NCU09438 (Translation repressor/antiviral protein Ski3) in Neurospora crassa

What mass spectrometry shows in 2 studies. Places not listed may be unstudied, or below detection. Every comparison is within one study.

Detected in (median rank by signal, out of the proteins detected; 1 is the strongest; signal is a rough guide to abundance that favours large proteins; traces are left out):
conidia — #860 of 3600 (1 study)
mycelium — #1400 of 3600 (1 study)
cultured cells — #2200 of 3600 (1 study)